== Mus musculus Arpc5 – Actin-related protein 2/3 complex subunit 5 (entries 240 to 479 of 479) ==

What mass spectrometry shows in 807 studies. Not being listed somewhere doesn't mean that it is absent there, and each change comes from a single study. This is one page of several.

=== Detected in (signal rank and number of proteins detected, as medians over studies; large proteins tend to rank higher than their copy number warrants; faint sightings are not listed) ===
* colon epithelium (Mus musculus with Citrobacter rodentium); #1400 of 6300 (1 study)
* kidney medullary cells; #1200 of 4200 (1 study)
* medial prefrontal cortex; #890 of 2400 (1 study)
* Purkinje cells; #940 of 2600 (1 study)
* cecum; #1200 of 4200 (1 study)
* spinal cord neural stem cells; #1300 of 5400 (1 study)
* head; #1400 of 5800 (1 study)
* liver endothelial cells; #1200 of 4100 (1 study)
* fibroblasts; #1500 of 6400 (2 studies, 1100 to 1900)
* intestinal crypts; #1200 of 3800 (2 studies, 210 to 2200)
* muscle; #1200 of 3500 (2 studies, 840 to 1500)
* thalamus; #1800 of 8800 (1 study)
* CT26 cells; #900 of 2100 (1 study)
* submandibular gland; #1200 of 3900 (1 study)
* neural progenitor cells; #1400 of 4600 (2 studies, 1100 to 1600)
* aortic root; #980 of 2400 (1 study)
* kidney (Mus musculus with Mouse kidney parvovirus); #910 of 2100 (1 study)
* neural stem cells; #1300 of 4000 (3 studies, 1000 to 1400)
* astrocytes; #1700 of 6800 (2 studies, 1500 to 1900)
* left atrium; #1500 of 5300 (2 studies, 1300 to 1700)
* type II pneumocytes; #830 of 1600 (1 study)
* left ventricle; #1400 of 4800 (5 studies, 1200 to 2000)
* Th2 cells; #1800 of 7200 (2 studies, 780 to 2700)
* spinal cord; #1200 of 3300 (5 studies, 840 to 1300)
* EpH4 cells; #900 of 1800 (1 study)
* kidney cortex; #900 of 1800 (1 study)
* C2C12 myoblasts; #890 of 1700 (1 study)
* cerebral microvessels; #1000 of 2300 (1 study)
* right ventricle; #1500 of 4800 (4 studies, 1100 to 1900)
* MIN6 cells; #1600 of 5600 (2 studies, 1400 to 1900)
* retina; #1500 of 4800 (7 studies, 940 to 4900)
* cortical neurons (Mus musculus with West Nile virus); #1500 of 4800 (1 study)
* skeletal muscle; #1300 of 3600 (11 studies, middle half 1100 to 2100)
* LLC cells; #1700 of 5500 (1 study)
* B16 cells; #1700 of 5600 (1 study)
* embryonic stem cells; #1600 of 5000 (25 studies, middle half 1300 to 1900)
* cortical GFP-negative cells; #1500 of 3900 (2 studies, 1200 to 1800)
* reticulocytes; #1100 of 2000 (1 study)
* testis; #1700 of 5200 (9 studies, middle half 1500 to 2400)
* abscess interface (Mus musculus with Staphylococcus aureus); #1100 of 2200 (1 study)
* neocortex; #1700 of 5100 (1 study)
* MPC3 cells; #1200 of 2500 (1 study)
* NSC-34 cells; #2000 of 6300 (1 study)
* Y1 cells; #1500 of 3400 (1 study)
* ML-1 cells; #2200 of 7000 (1 study)
* midbrain; #1800 of 5100 (1 study)
* neural retina; #2100 of 6200 (2 studies, 1900 to 2200)
* flexor digitorum brevis muscle; #1100 of 1700 (1 study)
* heart; #1700 of 4100 (29 studies, middle half 1200 to 2100)
* spermatogonia; #2100 of 5900 (2 studies, 1800 to 2400)
* cardiac endothelial cells; #1300 of 2100 (1 study)
* colon crypt stem cells; #1100 of 1600 (1 study)
* retinal progenitor cells; #1900 of 4700 (1 study)
* embryo head; #2400 of 7400 (1 study)
* alveolar type 2 cells; #1800 of 3700 (1 study)
* soleus muscle; #2000 of 4800 (5 studies, 700 to 2400)
* tail tendon; #1400 of 2300 (1 study)
* pulmonary artery smooth muscle cells; #1400 of 2200 (1 study)
* cerebrospinal fluid; #1500 of 2800 (1 study)
* cardiomyocytes; #2200 of 5800 (2 studies, 2000 to 2500)
* nucleus pulposus; #1900 of 4300 (1 study)
* muscle satellite cells; #1600 of 2700 (1 study)
* heart left ventricle; #2000 of 4200 (3 studies, 870 to 2300)
* sperm; #1900 of 3800 (2 studies, 1800 to 1900)
* spermatocytes; #2600 of 7000 (1 study)
* C2C12 cells; #2400 of 6100 (2 studies, 430 to 4500)
* full-grown oocytes; #1900 of 3800 (2 studies, 1600 to 2300)
* oocytes and preimplantation embryos; #1600 of 2600 (1 study)
* embryo; #2400 of 5400 (2 studies, 1300 to 3400)
* E0771 cells; #2600 of 6000 (1 study)
* primary neurons; #3200 of 9200 (1 study)
* gastrocnemius muscle; #2200 of 4100 (3 studies, 2200 to 2800)
* gastruloids; #2400 of 5000 (1 study)
* late 2-cell embryo; #2500 of 5200 (2 studies, 2100 to 2900)
* morula; #2300 of 4300 (2 studies, 1900 to 2700)
* late 1-cell embryo; #2600 of 5200 (2 studies, 2000 to 3300)
* MII oocytes; #2800 of 5200 (2 studies, 2200 to 3300)
* activated CD4+ T cells; #2700 of 4600 (2 studies, 2200 to 3200)
* diaphragm; #3300 of 6100 (1 study)
* posterior presomitic mesoderm; #3700 of 7400 (1 study)
* somites; #3800 of 7500 (1 study)
* hippocampal graft (Homo sapiens with Mus musculus); #4000 of 7600 (1 study)
* anterior presomitic mesoderm; #4000 of 7500 (1 study)
* round spermatids; #3400 of 5200 (1 study)
* mammary xenograft tumor (Homo sapiens with Mus musculus); #4600 of 8100 (1 study)

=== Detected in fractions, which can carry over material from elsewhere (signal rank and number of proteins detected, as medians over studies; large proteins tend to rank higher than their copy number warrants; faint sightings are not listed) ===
* bone marrow neutrophils, neutrophil extracellular traps; #53 of 4600 (1 study)
* bone marrow neutrophils, neutrophil extracellular traps (Mus musculus with SFTS virus); #53 of 4200 (1 study)
* bone marrow, cytoplasm; #130 of 7300 (1 study)
* T-cell blasts, T-cell immunological synaptosomes; #110 of 3300 (1 study)
* gonadal white adipocytes, culture medium; #230 of 6900 (1 study)
* T-cell blasts, exosomes; #170 of 3100 (1 study)
* hippocampus, cytosol; #320 of 7800 (1 study)
* brain microvessels, microvascular fragments; #380 of 9100 (1 study)
* lung, nuclear extract; #360 of 7400 (1 study)
* bone marrow, membranes; #420 of 8500 (1 study)
* embryonic fibroblasts, chromatin gradient fraction 4; #210 of 1900 (1 study)
* small intestinal epithelial cells, cytosol; #340 of 4900 (1 study)
* cerebral cortex, synaptic fraction; #200 of 1700 (1 study)
* cortical neurons, membranes; #230 of 2100 (1 study)
* mesothelial cells, cytosol; #320 of 4200 (1 study)
* bone marrow-derived macrophages, culture medium; #180 of 1200 (1 study)
* embryonic fibroblasts, chromatin gradient fraction 5; #130 of 570 (1 study)
* cortical neuron soma, soma; #450 of 5800 (1 study)
* cortical neuron neurites, neurites; #410 of 4500 (1 study)
* SCLC cells, extracellular vesicles; #290 of 2300 (1 study)
* fibroblasts, culture medium; #280 of 1900 (2 studies, 180 to 370)
* hepatic stellate cells, cytosol; #360 of 3100 (1 study)
* kidney, nuclear extract; #550 of 7200 (1 study)
* cancer-associated fibroblasts, culture medium; #380 of 3400 (1 study)
* MC3T3-E1 cells, matrix vesicles; #270 of 1600 (1 study)
* small intestinal epithelial cells, membranes; #620 of 6400 (1 study)
* liver, nuclear extract; #660 of 6500 (1 study)
* bone marrow c-Kit+ cells, culture medium; #270 of 1000 (1 study)
* hepatic stellate cells, membranes; #520 of 3900 (1 study)
* macrophages, ribosomes; #320 of 1400 (1 study)
* astrocytes, culture medium; #500 of 3400 (1 study)
* hippocampus, P2 membrane fraction; #460 of 2900 (1 study)
* mesothelial cells, membranes; #710 of 6000 (1 study)
* cerebral cortex, cytosol; #840 of 8200 (1 study)
* cytotoxic T cells, extracellular vesicles; #370 of 1500 (1 study)
* frontal cortex, synaptosomes; #520 of 3000 (1 study)
* iKras PDAC cells, OOPS organic phase; #520 of 2800 (1 study)
* cerebral cortex, synaptosomes; #880 of 8100 (1 study)
* hippocampus, synaptosomes; #560 of 3100 (3 studies, 430 to 610)
* cortical cultures, culture medium (Mus musculus with Human alphaherpesvirus 1); #530 of 2600 (1 study)
* hippocampus, soluble fraction; #420 of 1500 (1 study)
* brain, synaptoneurosomes; #730 of 4300 (1 study)
* brain, extracellular vesicles; #700 of 3700 (1 study)
* J774 macrophages, light membranes; #660 of 3100 (1 study)
* 8661 pancreatic cancer cells, culture medium; #610 of 2600 (1 study)
* embryonic fibroblasts, cytoplasm; #540 of 2000 (1 study)
* MH-S cells, extracellular vesicles; #810 of 4300 (1 study)
* induced regulatory T cells, cell surface; #610 of 2400 (1 study)
* cortical cultures, culture medium; #640 of 2500 (1 study)
* 9091 pancreatic cancer cells, culture medium; #680 of 2700 (1 study)
* brain endothelial cells, culture medium; #590 of 2000 (1 study)
* brown adipose tissue, mitochondria; #880 of 4300 (1 study)
* embryonic fibroblasts, membranes; #850 of 3700 (1 study)
* liver, cytoplasm; #1100 of 6600 (1 study)
* tail tendon, soluble fraction; #720 of 2600 (1 study)
* brain, synaptic vesicles; #800 of 3100 (1 study)
* inferior colliculus, synaptosome-enriched P2 fraction; #1100 of 4700 (1 study)
* stem cells, chromatin; #1000 of 4300 (1 study)
* embryonic stem cells, nucleus; #1200 of 5400 (2 studies, 950 to 1400)
* brain endothelial cells, extracellular vesicles; #1200 of 4900 (1 study)
* cerebral cortex, synaptoneurosomes; #1600 of 8600 (1 study)
* striatum, synaptosomes; #1500 of 7800 (1 study)
* liver, membranes; #1000 of 3500 (1 study)

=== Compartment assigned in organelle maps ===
* actin cytoskeleton; kidney, liver, tibialis anterior muscle
* cytosol; RAW264.7 cells

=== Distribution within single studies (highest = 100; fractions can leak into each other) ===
* podocytes 100, mesangial cells 68, glomerular endothelial cells 41
* spleen 100, lung 71, thymus 53, kidney 12
* blastocyst 100, 8-cell embryo 24, morula 24, 4-cell embryo 22, down to late 1-cell embryo 16
* tendon 100, muscle-tendon junction 52, skeletal muscle 38
* cultured microglia 100, microglia 30, BV-2 cells 28
* hippocampus 100, cerebral cortex 77, cerebellum 41
* spleen 100, bone marrow 99, lung 80, subcutaneous white adipose tissue 77, down to skeletal muscle 21
* sciatic nerve 100, dorsal root ganglion 69, paw skin 61, dorsal spinal cord 47
* fractions of neural stem cells: cytosol 100, whole 56, nucleus 31
* hippocampus 100, septum 90, frontal cortex 52, striatum 51, down to cerebellum 30
* fractions of 4T1 cells: blebbisomes 100, large extracellular vesicles 55, 2800 g pellet 50, motile vesicles 44, down to small extracellular vesicles 24

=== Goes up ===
* adipocyte-derived extracellular vesicles from epididymal white adipose tissue of male C57BL/6J mice, isolated by ultracentrifugation; obese vs lean mice, ultracentrifugation-isolated AdEVs: 2.5× (n=4)
* blastocysts from C57BL/6J female x PWK/PhJ male mice, cultured in vitro from 8-cell embryos vs full-grown oocytes of C57BL/6J female mice; blastocyst vs full-grown oocyte: 17× (n=2)
* bone marrow-derived macrophages from C57BL/6 mice differentiated in culture with M-CSF; PGN4.9 nanoadjuvant vs no nanoadjuvant, in IL-4-polarised macrophages: 1.5× (n=3)
* bronchoalveolar lavage fluid of mice; LPS (48 h) vs unchallenged, wild type mice: 2.1×
* bronchoalveolar lavage fluid of mice; LPS (48 h) vs unchallenged, mannose receptor knockout mice: 3.2×
* C2C12 mouse myotubes; sorafenib vs DMSO: 2.2× (n=3)
* decellularized extracellular matrix of colon from mice; DSS colitis day 38 vs healthy: 4.8× (n=5)
* epididymal visceral white adipose tissue of mice; 4 weeks high-fat diet then 4 weeks chow vs 8 weeks regular chow: 2.2× (n=5)
* mouse embryonic stem cell-derived gastruloids; 120 h vs 0 h: 1.5× (n=3)
* heart tissue of mice; heterozygous Chchd10 mutant knock-in vs wild type: 1.8× (n=4)
* neutrophils differentiated from mouse Hoxb8 cells for 4 days vs mouse Hoxb8 cell-derived progenitors, before differentiation; day 4 neutrophils vs day 0 progenitors, control cells: 2.8× (n=3)
* immortalized bone-marrow-derived macrophages from mice; Pam3CSK4 priming then transfected Kdo2-lipid A vs untreated: 1.5× (n=3)
* extracellular vesicles from J774 mouse macrophage cultures; Coxiella burnetii infection vs uninfected: 1.6×
* kidney of adult mice; unilateral ureteral obstruction vs sham operation: 2.5× (n=5)
* whole lenses of postnatal day 1 C57BL/6J mice; K6W-Ub transgenic vs wild type, at postnatal day 1: 1.3× (n=3)
* livers of adult female mice after 24 h fasting; hepatocyte Tsc1 knockout with RagA GTP vs wild type: 1.4× (n=4)
* cytoplasmic fraction of livers from 3-month-old C57BL/6 mice; hepatocyte-specific Atg7 knockout vs control: 1.7×
* oocyte-like cells (mini-oocytes) induced in culture from mouse embryonic stem cells vs fully grown oocytes collected from ovaries of mice; 4F mini-oocytes (day 21) vs in vivo fully grown oocytes: 2.4× (n=3)
* oocyte-like cells (mini-oocytes) induced in culture from mouse embryonic stem cells vs fully grown oocytes collected from ovaries of mice; 8F mini-oocytes (day 21) vs in vivo fully grown oocytes: 4.8× (n=3)
* mouse NIH-3T3 fibroblasts; valinomycin with oleic acid vs valinomycin alone: 3× (n=3)
* phagosomes isolated from RAW264.7 mouse macrophages; IFN-γ activation vs resting: 3.4× (n=3)
* right ventricle of mice; Pkp2 conditional knockout vs control: 2.4× (n=5)
* right ventricle of adult mice; high-fat diet, L-NAME and chronic hypoxia vs standard chow diet: 1.6× (n=4)
* right ventricle of adult mice; chronic hypoxia vs standard chow diet (normoxia): 1.5× (n=4)
* right ventricle of adult mice; chronic hypoxia added to high-fat diet and L-NAME vs high-fat diet and L-NAME alone: 1.7× (n=5)
* sorted male germ cells from mouse testis; round spermatids vs late diplotene spermatocytes: 1.7× (n=3)
* skin of mice; skin incision vs sham: 1.7× (n=3)
* back skin of adult mice; imiquimod with vehicle gel vs vehicle gel only: 2.1× (n=6)
* spleen of C57BL/6J mice; 4 weeks vs 1 week of age: 2× (n=10)
* superior mesenteric artery of 14-week-old mice; smooth muscle-specific LRP1 knockout vs wild type: 2.1× (n=4)
* tears of adult male mice; corneal abrasion (18 h) vs basal, in Pax6+/- mutant mice: 1.6× (n=5)

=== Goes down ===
* B cells purified from lymph nodes of adult C57BL/6 mice; anti-CD40 + IL-4 (40 h) vs naive: 2.4× (n=3)
* B cells purified from lymph nodes of adult C57BL/6 mice; anti-IgM + anti-CD40 (40 h) vs naive: 1.5× (n=3)
* B cells purified from lymph nodes of adult C57BL/6 mice; anti-IgM + anti-CD40 + IL-4 (40 h) vs naive: 2× (n=3)
* B cells purified from lymph nodes of adult C57BL/6 mice; anti-IgM + IL-4 (40 h) vs naive: 2.6× (n=3)
* primary CD4+ T cells from mice transduced with an empty vector; CD3/CD28 activation for 24 h vs non-stimulated, empty vector: 1.7× (n=4)
* primary CD4+ T cells from mice transduced with an empty vector; CD3/CD28 activation for 48 h vs non-stimulated, empty vector: 2.8× (n=4)
* CD8+ T cells from wild-type mice; CD3/CD28 stimulation for 48 h vs not stimulated, Foxk1 knockout: 2.7× (n=4)
* EpCAM+ colonic epithelial cells sorted from distal colon of C57BL/6 mice; wild-type C. rodentium-attached cells (6 dpi) vs uninfected: 1.8× (n=3)
* EpCAM+ colonic epithelial cells sorted from distal colon of C57BL/6 mice; CRM12 C. rodentium-attached cells (6 dpi) vs uninfected: 2.1× (n=3)
* mouse embryonic fibroblasts and early iPSC colonies during reprogramming with Yamanaka factors; CYLD-deficient vs wild-type, day 4 of reprogramming: 1.7× (n=3)
* immortalized mouse embryonic fibroblasts; Lonp1 siRNA knockdown (48 h) vs non-targeting siRNA: 1.5× (n=3)
* conditioned Opti-MEM medium (secretome) of doxycycline-induced Cas9 mouse embryonic fibroblasts; Dmxl1 and Dmxl2 double knockout vs control sgRNA: 1.9× (n=5)
* mouse embryonic stem cells (E14TG2a) differentiated towards epiblast-like cells; 48 h of epiblast-like cell induction vs untreated: 1.6× (n=4)
* inguinal white adipose tissue of adult male C57BL/6J mice; high-fat diet-induced obesity vs chow-fed control: 1.8× (n=5)
* mitochondria isolated from liver of adult C3H/HeJ mice; DEN-induced tumor vs saline-treated liver: 2.5× (n=8)
* mitochondria isolated from liver of adult C3H/HeJ mice; DEN-induced tumor vs nontumor tissue of DEN-treated mice: 1.7× (n=9)
* matrix vesicles isolated from extracellular matrix of MC3T3-E1 mouse osteoblast cultures; day 21 vs day 7 of osteogenic differentiation: 1.6× (n=3)
* naive CD4+ T cells purified from spleens of mice; 24 h activation with anti-CD3/CD28 vs resting, young mice: 1.7× (n=3)
* mouse NIH-3T3 fibroblasts; valinomycin vs vehicle: 2.1× (n=3)
* serum-free conditioned medium of mouse RAW264.7 macrophage cells; DMXAA (4 h) vs DMSO: 1.6× (n=3)
* sorted male germ cells from mouse testis; zygotene vs leptotene spermatocytes: 2× (n=3)
* sorted male germ cells from mouse testis; early diplotene vs late pachytene spermatocytes: 1.8× (n=3)

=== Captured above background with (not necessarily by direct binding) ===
* anti-GFP pull-downs from mouse CAD cells; GFP-Eps8 pull-down vs GFP alone, both untreated: quantified only in Eps8 untreated (n=5)
* anti-GFP pull-downs from mouse CAD cells; GFP-Eps8 pull-down vs GFP alone, both treated with 50 µM CK-666 for 1 h: quantified only in Eps8 CK-666 (n=5)
* anti-FLAG pull-downs from conditionally immortalized mouse podocytes (hsMPs) expressing 3XFLAG-tagged protein; 3XFLAG-TAZ pull-down vs 3XFLAG-Ruby pull-down: quantified only in TAZ bait (n=5)

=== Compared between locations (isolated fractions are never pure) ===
* Mus musculus 4T1 cells; big EVs vs small EVs: 2.4× higher (n=3)
* extracellular vesicles from mouse 4T1 breast cancer cells; MoVes vs small EVs: 2× higher (n=3)
* Mus musculus; brain capillary fraction vs whole brain lysate: 2.3× lower (n=4)
* Mus musculus; cerebellum vs frontal cortex: 1.8× lower (n=8)
* Mus musculus; GFP-positive interneurons vs GFP-negative cells, both sham: 2.2× lower (n=6)
* Mus musculus; hippocampus vs cerebral cortex: 2.2× higher (n=16)
* Mus musculus; abscess vs cortex, 4 days post infection: 2.6× higher (n=3)
* Mus musculus; Lgr5-high cells vs Lgr5-low cells: 1.8× lower (n=12)
* Mus musculus; lung vs kidney: 5.1× higher (n=3)
* Mus musculus nuclear extract; lung vs liver, ZT7: 2.7× higher (n=3)
* Mus musculus; mesangial cells vs endothelial cells: 1.6× higher (n=5)
* mouse neural stem cells; nucleus vs whole cell input: 1.8× lower (n=4)
* mouse neural stem cells; nucleus vs cytosol: 3.3× lower (n=4)
* Mus musculus; sorted mast cells vs total peritoneal exudate cells: 1.5× lower (n=6)
* Mus musculus; podocytes vs endothelial cells: 2.1× higher (n=5)
* Mus musculus T-cell blasts; TIS vs parental cell lysate: 8.6× higher (n=3)
* Mus musculus T-cell blasts; exosomes vs parental cell lysate: 4.8× higher (n=3)
* Mus musculus T-cell blasts; TIS vs parental cell lysate: 9.5× higher (n=3)
* Mus musculus T-cell blasts; exosomes vs parental cell lysate: 2.4× higher (n=3)
* soleus muscle of mice, dissected into parts; tendon vs central muscle: 2.6× higher (n=4)
* soleus muscle of mice, dissected into parts; tendon vs muscle-tendon junction: 1.8× higher (n=4)
* Mus musculus; thymus vs spleen: 2.1× lower (n=3)

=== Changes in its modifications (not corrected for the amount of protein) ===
* S97 phosphorylation (Q9CPW4): hippocampus of adult male C57BL/6N mice; pilocarpine-induced status epilepticus vs mock treatment, both 24 h after, diazepam given to both: 1.3× higher (n=4)